# Os01g0216000, Esterase in Oryza sativa

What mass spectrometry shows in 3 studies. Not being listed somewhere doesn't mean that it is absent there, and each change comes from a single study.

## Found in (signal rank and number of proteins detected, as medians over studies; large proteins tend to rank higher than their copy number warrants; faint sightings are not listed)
leaf | #1600 of 7700 (2 studies, 1500 to 1700)
seedling | #2400 of 4200 (1 study)

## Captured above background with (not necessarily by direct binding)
pull-downs from native extracts of 2-week-old rice seedlings | pull-down from GPX1-overexpressing line vs wild type | 7.3-fold (n=3)